== Nuclear pore glycoprotein p62 (Nup62) in Drosophila melanogaster ==

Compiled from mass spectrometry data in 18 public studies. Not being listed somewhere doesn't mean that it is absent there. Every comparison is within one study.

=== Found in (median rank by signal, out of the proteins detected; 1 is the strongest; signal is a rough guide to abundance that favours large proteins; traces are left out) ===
  embryo	#520 of 1600 (1 study)
  preblastoderm embryo extract	#720 of 2500 (1 study)
  testis	#1600 of 5700 (1 study)
  S2 cells	#810 of 1400 (1 study)
  S2 cells (Drosophila melanogaster with Cricket paralysis virus)	#830 of 1400 (1 study)
  prepupa	#2000 of 6900 (1 study)
  S2R+ cells	#1800 of 4200 (1 study)
  larva	#2500 of 5100 (2 studies, 1900 to 3000)
  whole body	#2500 of 4900 (2 studies, 980 to 4000)
  head	#2600 of 5300 (3 studies, 1900 to 2600)

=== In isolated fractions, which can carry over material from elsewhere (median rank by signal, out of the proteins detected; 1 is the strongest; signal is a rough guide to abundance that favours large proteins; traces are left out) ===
  Kc167 cells, nucleus	#110 of 3600 (1 study)
  embryo, nuclear matrix	#83 of 1300 (1 study)
  embryo, nucleus	#160 of 3600 (1 study)
  L2-4 cells, final pellet	#620 of 3300 (1 study)
  L2-4 cells, soluble nuclear extract	#850 of 3800 (1 study)

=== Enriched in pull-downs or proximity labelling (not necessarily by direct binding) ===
  cytosolic V5-TurboID vs lacZ without TurboID — NeutrAvidin pull-downs of biotinylated proteins from fat body of Drosophila melanogaster larvae 6 h after wing imaginal disc ablation — quantified only in cytosolic V5-TurboID (n=3)
  cytosolic V5-TurboID vs lacZ without TurboID — NeutrAvidin pull-downs of biotinylated proteins from fat body of non-ablated Drosophila melanogaster larvae, sampled at the 0 h time point — quantified only in cytosolic V5-TurboID (n=3)
  Stwl antibody pull-down vs rabbit IgG control pull-down — anti-Stwl immunoprecipitates from Drosophila Kc167 cells — 8.3x (n=3)
  dSTING-MiniTurbo pull-down vs EGFP control — streptavidin pull-downs of biotinylated proteins from Drosophila S2 cells — 5.5x (n=6)